# Kinesin-like protein (Kif12), Rattus norvegicus

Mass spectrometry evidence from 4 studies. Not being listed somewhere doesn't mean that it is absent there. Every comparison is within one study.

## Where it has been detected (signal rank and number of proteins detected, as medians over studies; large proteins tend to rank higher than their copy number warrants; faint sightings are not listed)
• urine | no. 970 of 1900 (1 study)
• kidney | no. 4100 of 7600 (2 studies, 4100 to 4200)
• INS-1E cells | no. 5500 of 10000 (1 study)

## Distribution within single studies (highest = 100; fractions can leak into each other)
• fractions of INS-1E cells: cytoplasm 100, nucleus 96, whole 43, membranes 14

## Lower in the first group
• thapsigargin 200 nM (24 h) vs untreated, in rat INS-1E insulinoma cells: 1.4x (n=2)

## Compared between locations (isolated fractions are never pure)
• cytoplasm vs total lysate, in Rattus norvegicus INS-1E cells: 1.8x higher (n=3)
• membrane fraction vs total lysate, in Rattus norvegicus INS-1E cells: 3.6x lower (n=3)
• nucleus vs total lysate, in Rattus norvegicus INS-1E cells: 2x higher (n=3)